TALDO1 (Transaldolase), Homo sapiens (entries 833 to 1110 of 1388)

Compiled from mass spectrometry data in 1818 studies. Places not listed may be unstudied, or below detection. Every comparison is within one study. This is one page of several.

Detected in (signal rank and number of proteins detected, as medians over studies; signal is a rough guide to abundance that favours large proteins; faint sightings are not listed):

• embryo  rank 330 of 1200 (1 study)
• left ventricle myocardium  rank 500 of 2700 (3 studies, 360 to 750)
• iPS cells  rank 570 of 3400 (5 studies, 190 to 820)
• MSTO-211H spheroids  rank 190 of 360 (1 study)
• bronchoalveolar lavage fluid (Homo sapiens with Severe acute respiratory syndrome coronavirus 2)  rank 260 of 720 (1 study)
• patient-derived glioblastoma cells  rank 630 of 4100 (1 study)
• buccal epithelial cells  rank 210 of 440 (1 study)
• C-28/I2 cells  rank 610 of 3800 (1 study)
• femoral artery  rank 600 of 3600 (1 study)
• lung alveoli  rank 410 of 1700 (1 study)
• perirhinal cortex  rank 700 of 4900 (1 study)
• intracranial artery  rank 210 of 420 (1 study)
• saliva (microbial community with Homo sapiens)  rank 360 of 1200 (2 studies, 260 to 450)
• blood plasma  rank 230 of 520 (10 studies, middle half 200 to 260)
• gastric tumor stroma  rank 410 of 1500 (1 study)
• spleen  rank 590 of 3200 (1 study)
• Huh7 cells (Homo sapiens with Poliovirus)  rank 440 of 1800 (1 study)
• abdominal aorta  rank 260 of 600 (1 study)
• lens  rank 310 of 880 (2 studies, 280 to 330)
• H1975 cells  rank 570 of 3000 (1 study)
• KYSE-270 cells  rank 950 of 8300 (1 study)
• skeletal muscle  rank 490 of 2100 (16 studies, middle half 420 to 620)
• prefrontal cortex  rank 430 of 1600 (3 studies, 65 to 530)
• hESC-derived organoids  rank 900 of 7200 (1 study)
• brain parenchyma  rank 250 of 570 (1 study)
• motor cortex  rank 590 of 3000 (1 study)
• dental pulp  rank 320 of 870 (1 study)
• skeletal muscle fibers  rank 500 of 2200 (7 studies, 300 to 660)
• MCF7-TR cells  rank 390 of 1300 (1 study)
• interventricular septum  rank 810 of 5400 (1 study)
• dorsal subventricular zone  rank 300 of 770 (1 study)
• Purkinje cells  rank 640 of 3400 (1 study)
• adipose-derived stem cells  rank 610 of 3100 (1 study)
• left ventricle  rank 790 of 5000 (5 studies, 450 to 860)
• CuFi-5 cells  rank 680 of 3700 (1 study)
• adrenal medulla  rank 560 of 2400 (1 study)
• WM989-A6-G3 cells  rank 190 of 280 (1 study)
• temporal artery  rank 740 of 4200 (1 study)
• trigeminal ganglion  rank 550 of 2300 (1 study)
• Huh7 cells (Homo sapiens with Dengue virus)  rank 500 of 1800 (1 study)
• mature scar  rank 440 of 1400 (1 study)
• CA1 region of hippocampus  rank 850 of 5300 (1 study)
• NUGC-4 cells  rank 560 of 2300 (1 study)
• craniopharyngioma  rank 710 of 3600 (1 study)
• heart  rank 620 of 2800 (5 studies, 440 to 1400)
• urothelial tumoroids  rank 730 of 3800 (1 study)
• blood serum  rank 360 of 920 (2 studies, 170 to 560)
• glomeruli  rank 410 of 1200 (4 studies, 270 to 480)
• SU-DIPGXIII cells  rank 620 of 2600 (1 study)
• inner annulus fibrosus  rank 380 of 970 (1 study)
• cerebral thrombus  rank 290 of 530 (1 study)
• small intestine epithelium  rank 380 of 890 (1 study)
• gingival epithelial cells  rank 430 of 1100 (1 study)
• cerebellar white matter  rank 380 of 890 (1 study)
• myospheres  rank 640 of 2500 (1 study)
• cerebrospinal fluid  rank 430 of 1100 (10 studies, middle half 320 to 680)
• NCH82 cells  rank 660 of 2600 (1 study)
• QH cells  rank 770 of 3500 (1 study)
• NP/inner annulus fibrosus  rank 410 of 990 (1 study)
• urine  rank 590 of 2000 (7 studies, 260 to 1100)
• left atrial appendage  rank 620 of 2200 (1 study)
• H1688 cells  rank 630 of 2200 (1 study)
• follicular fluid  rank 420 of 980 (1 study)
• temporal cortex  rank 940 of 4800 (2 studies, 870 to 1000)
• HSC-6 cells  rank 770 of 3200 (1 study)
• feces  rank 340 of 610 (1 study)
• RH36 cells  rank 890 of 4300 (1 study)
• right ventricle myocardium  rank 700 of 2600 (1 study)
• occipital artery  rank 880 of 4200 (1 study)
• aqueous humor  rank 530 of 1500 (2 studies, 370 to 700)
• cardiac microtissue  rank 790 of 3300 (1 study)
• SUIT-2.028 cells  rank 570 of 1700 (1 study)
• NCI-H1650 cells  rank 790 of 3300 (1 study)
• diffuse intrinsic pontine glioma cells  rank 700 of 2600 (1 study)
• uterosacral ligament  rank 410 of 870 (1 study)
• TIG-3 cells  rank 1100 of 6700 (1 study)
• seminal plasma  rank 390 of 780 (1 study)
• muscle-tendon tissue  rank 770 of 3000 (1 study)
• medulla-derived Silk-Ovarioids  rank 350 of 580 (1 study)
• heart left ventricle  rank 800 of 3100 (5 studies, 320 to 1200)
• sperm  rank 840 of 3300 (8 studies, middle half 320 to 1400)
• vitreous humor  rank 350 of 560 (1 study)
• Patu-T cells  rank 770 of 2800 (1 study)
• SCaBER cells  rank 1100 of 5400 (1 study)
• SGBS preadipocytes  rank 770 of 2600 (1 study)
• breast cell lines  rank 730 of 2300 (1 study)
• nucleus pulposus  rank 440 of 830 (1 study)
• semen  rank 420 of 720 (1 study)
• epiretinal membrane  rank 530 of 1200 (1 study)
• iris  rank 830 of 2800 (1 study)
• skin dermal-epidermal junction  rank 480 of 920 (1 study)
• duodenum  rank 580 of 1300 (2 studies, 420 to 750)
• BT12 cells  rank 780 of 2400 (1 study)
• cortex-derived Silk-Ovarioids  rank 390 of 580 (1 study)
• subplate  rank 470 of 830 (1 study)
• intestine  rank 790 of 2400 (2 studies, 560 to 1000)
• HCA2 fibroblasts  rank 760 of 2000 (1 study)
• inner limiting membrane  rank 450 of 670 (1 study)
• bile duct  rank 920 of 2800 (2 studies, 250 to 1600)
• intervertebral disc  rank 660 of 1400 (1 study)
• spinal cord  rank 510 of 820 (1 study)
• ileal surface epithelium  rank 590 of 1100 (1 study)
• skeletal muscle organoids  rank 550 of 920 (1 study)
• VM-Cub-1 cells  rank 900 of 2400 (1 study)
• right atrial appendage  rank 1200 of 3900 (1 study)
• iPSC-derived cardioids  rank 1300 of 4600 (1 study)
• epithelial cells  rank 1100 of 2900 (1 study)
• intervertebral disc (Homo sapiens with Mycobacterium tuberculosis)  rank 750 of 1400 (1 study)
• dental plaque (microbial community with Homo sapiens)  rank 1100 of 2500 (1 study)
• OV231 cells  rank 1900 of 7200 (1 study)
• low-grade serous ovarian cancer cells  rank 1500 of 3400 (1 study)
• D283 Med cells  rank 2700 of 9600 (1 study)
• HFE145 cells  rank 1500 of 2400 (1 study)
• 1411H cells  rank 1400 of 2100 (1 study)
• PEO1 cells  rank 2500 of 6300 (1 study)
• intracellular in epithelial cells (Pseudomonas aeruginosa with Homo sapiens)  rank 2200 of 4200 (1 study)
• N/TERT-1 keratinocytes  rank 3000 of 6900 (1 study)
• HFF cells infected with parasites (Toxoplasma gondii with Homo sapiens)  rank 2500 of 4000 (1 study)

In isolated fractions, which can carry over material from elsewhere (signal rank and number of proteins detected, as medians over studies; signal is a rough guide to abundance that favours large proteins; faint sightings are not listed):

• hippocampus, RIPA buffer extract  rank 8 of 4200 (1 study)
• retina, lysis buffer extract  rank 11 of 4400 (1 study)
• retina, RIPA buffer extract  rank 18 of 4600 (1 study)
• MHCC97L cells, culture medium  rank 12 of 1100 (1 study)
• hippocampus, lysis buffer extract  rank 24 of 4300 (1 study)
• K562 cells, NP-40-soluble fraction  rank 30 of 5400 (1 study)
• neutrophils, cytosol  rank 26 of 980 (2 studies, 18 to 34)
• IMR-90 cells, soluble fraction  rank 88 of 7100 (1 study)
• monocyte-derived macrophages, culture medium  rank 32 of 930 (1 study)
• HT-29 cells, culture medium  rank 50 of 2200 (1 study)
• MEG-01 cells, secretome  rank 54 of 2300 (1 study)
• COLO 205 cells, culture medium  rank 53 of 2200 (1 study)
• NCI-H2081 cells, culture medium  rank 46 of 1400 (1 study)
• activated naive B cells, cytoplasm  rank 29 of 560 (1 study)
• 3D bone model, culture medium  rank 68 of 2300 (1 study)
• LNCaP cells, extracellular vesicles  rank 90 of 3800 (1 study)
• LS1034 cells, culture medium  rank 110 of 5700 (1 study)
• fibroblasts, cytosol  rank 120 of 6100 (1 study)
• lung, soluble fraction  rank 77 of 2300 (1 study)
• fibroblasts, cytosol (Homo sapiens with Murine respirovirus)  rank 130 of 5900 (1 study)
• MIA PaCa-2 cells, soluble fraction  rank 76 of 2000 (1 study)
• RKO cells, culture medium  rank 82 of 2200 (1 study)
• pancreatic ductal adenocarcinoma cells, secretome  rank 100 of 3100 (1 study)
• Huh7 cells, cytoplasm  rank 140 of 5700 (1 study)
• KM12L4a cells, culture medium  rank 98 of 2700 (1 study)
• BxPC-3 cells, culture medium  rank 95 of 2600 (1 study)
• colorectal cancer cell lines, culture medium  rank 120 of 4100 (1 study)
• MDA-MB-231 cells, cytosol  rank 130 of 4200 (1 study)
• SW480 cells, culture medium  rank 120 of 3700 (2 studies, 110 to 140)
• circulating angiogenic cells, culture medium  rank 67 of 1100 (1 study)
• PLB-985 cells, extracellular vesicles  rank 79 of 1500 (1 study)
• lung cancer cell lines, culture medium  rank 130 of 4100 (1 study)
• T98G cells, culture medium  rank 44 of 450 (1 study)
• breast cancer cell lines, culture medium  rank 80 of 1500 (1 study)
• neutrophils, neutrophil extracellular traps  rank 42 of 400 (2 studies, 41 to 44)
• LoVo cells, culture medium  rank 98 of 2100 (1 study)
• fibroblasts, culture medium  rank 89 of 1700 (1 study)
• HUVEC, culture medium  rank 130 of 3100 (1 study)
• U937 cells, culture medium  rank 100 of 2100 (1 study)
• PLB-985 cells, extracellular vesicles (Homo sapiens with Aspergillus fumigatus)  rank 90 of 1500 (1 study)
• cancer-associated fibroblasts, culture medium  rank 150 of 4100 (1 study)
• white matter, extracellular vesicles  rank 140 of 3500 (1 study)
• foreskin fibroblasts, cytoplasm  rank 180 of 5900 (1 study)
• engineered vascular tissue, soluble extract  rank 220 of 8100 (1 study)
• bronchoalveolar lavage fluid, depleted of abundant proteins  rank 84 of 1200 (2 studies, 41 to 130)
• blood, depleted of abundant proteins  rank 66 of 710 (1 study)
• spinal cord, synaptoneurosomes  rank 190 of 5500 (1 study)
• A549 cells, cytosol  rank 37 of 210 (1 study)
• H522 cells, culture medium  rank 93 of 1300 (1 study)
• pancreatic cancer cell lines, culture medium  rank 140 of 2900 (2 studies, 130 to 160)
• H3255 cells, culture medium  rank 77 of 840 (1 study)
• HPDE cells, culture medium  rank 120 of 2000 (1 study)
• A549 cells, cytosol (Homo sapiens with Influenza A virus)  rank 42 of 240 (1 study)
• Caco-2 cells, culture medium  rank 130 of 2100 (2 studies)
• RPE1 cells, DNA-protein cross-links  rank 140 of 2200 (1 study)
• N/TERT keratinocytes, culture medium  rank 79 of 740 (1 study)
• MDA-MB-231 cells, culture medium  rank 150 of 2700 (3 studies, 50 to 270)
• A549 cells, culture medium  rank 160 of 2900 (2 studies, 70 to 240)
• induced pluripotent stem cells, culture medium  rank 120 of 1600 (1 study)
• nasal epithelial cells, mucus  rank 190 of 4000 (1 study)
• bronchial epithelial cells, mucus  rank 190 of 4000 (1 study)
• HL-60 cells, culture medium  rank 31 of 110 (1 study)
• HEK293 cells, culture medium  rank 150 of 2500 (1 study)
• glioblastoma cells, culture medium  rank 140 of 2300 (2 studies, 75 to 220)
• HCC4011 cells, culture medium  rank 88 of 850 (1 study)
• brain microvascular endothelial cells, culture medium  rank 120 of 1700 (1 study)
• Huh7 cells, culture medium  rank 120 of 1400 (1 study)
• prostate cancer cells, culture medium  rank 190 of 3600 (2 studies, 130 to 240)
• CD14+ monocytes, cell surface  rank 70 of 500 (1 study)
• HepaRG cells, culture medium  rank 80 of 640 (1 study)
• HEK293F cells, cytoplasm  rank 240 of 5700 (1 study)
• lung microvascular endothelial cells, culture medium  rank 55 of 300 (1 study)
• BEAS-2B cells, cytoplasm  rank 200 of 3800 (1 study)
• HEK293 cells, cytosol  rank 190 of 3500 (1 study)
• HaCaT cells, culture medium  rank 110 of 1100 (3 studies, 35 to 190)
• H2228 cells, culture medium  rank 120 of 1300 (1 study)
• COLO 205 cells, extracellular vesicles  rank 160 of 2100 (1 study)
• PC-3 cells, extracellular vesicles  rank 210 of 3600 (1 study)
• BJ fibroblasts, protein aggregates  rank 130 of 1500 (1 study)
• MIA PaCa-2 cells, culture medium  rank 180 of 2600 (2 studies, 140 to 210)
• PANC-1 cells, culture medium  rank 170 of 2200 (2 studies, 140 to 190)
• MOLM-14 cells, extracellular vesicles  rank 190 of 2800 (1 study)
• LN-18 cells, culture medium  rank 82 of 510 (1 study)
• H1299 cells, extracellular vesicles  rank 92 of 640 (1 study)
• MDA-MB-468 cells, culture medium  rank 180 of 2400 (1 study)
• frontal cortex, aggregate-depleted supernatant  rank 140 of 1500 (1 study)
• WI-26 fibroblasts, culture medium  rank 160 of 2000 (1 study)
• THP-1 macrophages, culture medium  rank 130 of 1200 (3 studies, 81 to 240)
• HT-29 cells, extracellular vesicles  rank 180 of 2300 (1 study)
• placenta, culture medium  rank 72 of 360 (1 study)
• HNSCC cell lines, culture medium  rank 210 of 3000 (1 study)
• brain, total lysate  rank 130 of 1100 (1 study)
• Capan-2 cells, culture medium  rank 91 of 560 (1 study)
• HEK293 cells, soluble fraction  rank 260 of 4300 (1 study)
• pancreatic cancer cell lines, cell surface  rank 230 of 3600 (1 study)
• JEG-3 cells, extracellular vesicles (Homo sapiens with Zika virus)  rank 160 of 1600 (1 study)
• SiHa cells, cytoplasm  rank 180 of 2200 (1 study)
• SW480 cells, extracellular vesicles  rank 180 of 2000 (1 study)
• pancreatic stellate cells, culture medium  rank 180 of 2100 (1 study)
• bone marrow mesenchymal stromal cells, culture medium  rank 180 of 1900 (1 study)
• engineered vascular tissue, ECM-enriched extract (guanidine)  rank 370 of 7800 (1 study)
• AsPC-1 cells, culture medium  rank 150 of 1300 (1 study)
• Expi293F cells, extracellular vesicles  rank 230 of 2900 (1 study)
• adipose-derived mesenchymal stromal cells, culture medium  rank 260 of 3700 (2 studies, 170 to 350)
• fetal cortex cerebroids, cellular CHAPS-soluble fraction  rank 220 of 2700 (1 study)
• HCT116 cells, culture medium  rank 210 of 2400 (2 studies, 170 to 240)
• activated naive B cells, organelles  rank 93 of 470 (1 study)
• RPE-1 cells, culture medium  rank 87 of 410 (1 study)
• HEK293F cells, cytosol  rank 230 of 2900 (1 study)
• MHCC97L cells, extracellular vesicles  rank 160 of 1500 (1 study)
• hTERT-RPE1 cells, culture medium  rank 100 of 540 (1 study)
• iPSC-derived astrocytes, culture medium  rank 250 of 3100 (1 study)
• MCF7 cells, cytosol  rank 120 of 810 (1 study)
• dental pulp stem cells, culture medium  rank 210 of 2300 (1 study)
• wound fluid, peptide fraction (<30 kDa filtrate)  rank 130 of 840 (1 study)
• endometrial stromal cells, culture medium  rank 110 of 620 (1 study)
• gastric mucus, mucus  rank 140 of 970 (1 study)
• adipocytes, culture medium  rank 180 of 1600 (1 study)
• HBEC34-KT cells, culture medium  rank 170 of 1400 (1 study)
• JEG-3 cells, extracellular vesicles  rank 180 of 1600 (1 study)
• stem cells from human exfoliated deciduous teeth, culture medium  rank 210 of 2100 (1 study)
• Brodmann area 39 cortex, sarkosyl-insoluble fraction  rank 160 of 1200 (1 study)
• HepG2 cells, culture medium  rank 160 of 1100 (1 study)
• kidney organoids, cellular fraction  rank 300 of 4100 (1 study)
• saliva, extracellular vesicles  rank 130 of 720 (2 studies, 83 to 170)
• mesenchymal stromal cells, extracellular vesicles  rank 220 of 2200 (1 study)
• MDA-MB-231 cells, membranes  rank 320 of 4300 (1 study)
• amniotic epithelial cells, culture medium  rank 140 of 890 (1 study)
• spinal microtissues, culture medium  rank 140 of 830 (1 study)
• retina, extracellular vesicles  rank 170 of 1300 (1 study)
• umbilical vein endothelial cells, mitochondria (Homo sapiens with Acinetobacter baumannii)  rank 250 of 2600 (1 study)
• platelets, secretome  rank 210 of 1900 (1 study)
• amniotic mesenchymal stem cells, culture medium  rank 150 of 970 (1 study)
• pancreatic cancer stem cells, culture medium  rank 190 of 1400 (1 study)
• C-33 A cells, cytoplasm  rank 240 of 2300 (1 study)
• DiFi cells, supermeres  rank 170 of 1100 (2 studies, 110 to 230)
• vascular smooth muscle cells, extracellular vesicles  rank 320 of 3900 (1 study)
• K562 cells, lysosomes  rank 320 of 3700 (1 study)
• SUIT-2 cells, culture medium  rank 230 of 1900 (1 study)
• kidney organoids, extracellular matrix  rank 320 of 3500 (1 study)
• HCC4006 cells, culture medium  rank 160 of 850 (1 study)
• liver, S9 fraction  rank 160 of 850 (1 study)
• red blood cells, membrane vesicles  rank 110 of 410 (1 study)
• hemodialysis filter membrane eluate, eluate  rank 180 of 1000 (1 study)
• skin, cellular extract  rank 210 of 1500 (1 study)
• cerebral cortex, synaptoneurosomes  rank 410 of 5400 (1 study)
• HCC4018 cells, culture medium  rank 220 of 1500 (1 study)
• KU812 cells, RNA-binding proteome  rank 210 of 1400 (1 study)
• 16HBE14o- cells, extracellular vesicles  rank 200 of 1200 (1 study)
• pancreatic cancer cells, culture medium  rank 210 of 1300 (1 study)
• Man-13 embryonic stem cells, culture medium  rank 280 of 2300 (1 study)
• AMO-1 cells, cell surface  rank 280 of 2200 (1 study)
• Jurkat cells, extracellular vesicles  rank 330 of 3100 (2 studies, 220 to 430)
• breast cancer bone metastatic cells, Dact1 condensates  rank 200 of 1100 (1 study)
• A431 cells, culture medium  rank 210 of 1100 (1 study)
• red blood cells, membranes  rank 130 of 440 (1 study)
• keratinocytes, culture medium  rank 230 of 1400 (2 studies, 210 to 260)
• articular cartilage explants, culture medium  rank 130 of 460 (1 study)
• T cells, extracellular vesicles  rank 150 of 560 (1 study)
• 786-O cells, extracellular vesicles  rank 160 of 690 (1 study)